# Proteins captured by a retinal-based ALDH activity probe in human SK-BR-7 breast cancer cells

SK-BR-7 breast cancer cells were treated in situ with STA-181, an alkyne-tagged activity-based probe designed on retinal to covalently label active aldehyde dehydrogenases, or with DMSO vehicle. Probe-labelled proteins were clicked to biotin-azide, enriched on avidin beads and measured by label-free mass spectrometry. Proteins richer in probe samples than in vehicle pull-downs are candidate probe targets.

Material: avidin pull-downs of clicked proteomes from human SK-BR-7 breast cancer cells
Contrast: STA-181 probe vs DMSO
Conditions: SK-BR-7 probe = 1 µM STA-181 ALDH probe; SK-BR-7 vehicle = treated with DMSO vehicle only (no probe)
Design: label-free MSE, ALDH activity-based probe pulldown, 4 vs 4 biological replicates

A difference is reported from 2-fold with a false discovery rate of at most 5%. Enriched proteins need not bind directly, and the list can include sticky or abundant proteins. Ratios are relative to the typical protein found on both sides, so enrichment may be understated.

Of 42 proteins tested, 1 was enriched.

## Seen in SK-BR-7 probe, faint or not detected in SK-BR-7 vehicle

| symbol | replicates detected |
| --- | --- |
| CKAP4 | 4/4 |

The ER membrane protein CKAP4 passed the enrichment test in this line; no aldehyde dehydrogenase did. CKAP4 is likely an off-target of the probe, not a retinal-metabolising enzyme.